## plpbp (Pyridoxal phosphate homeostasis protein), Danio rerio

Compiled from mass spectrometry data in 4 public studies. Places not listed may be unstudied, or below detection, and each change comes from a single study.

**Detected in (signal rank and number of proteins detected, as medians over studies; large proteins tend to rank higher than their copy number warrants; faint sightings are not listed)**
embryo — #1100 of 3800 (1 study)
eye — #1200 of 2700 (1 study)
PAC2 cells — #2100 of 6400 (1 study)
sperm — #2500 of 4700 (1 study)